**Sulfate transport system permease protein CysT (cysT), Pseudomonas aeruginosa**

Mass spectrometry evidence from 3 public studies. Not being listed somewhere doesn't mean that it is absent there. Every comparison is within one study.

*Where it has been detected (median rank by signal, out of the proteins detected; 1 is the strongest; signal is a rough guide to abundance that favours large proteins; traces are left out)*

* cultured cells  rank 1700 of 4100 (1 study)
* cultured cells (Pseudomonas aeruginosa with Pseudomonas phage WCHPA-P1)  rank 2000 of 3400 (1 study)

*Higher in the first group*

* Pseudomonas aeruginosa clinical isolate LESB58 grown in cation-adjusted Mueller-Hinton broth | carbenicillin (4 h) vs untreated 4 h control | 3.3x (n=4)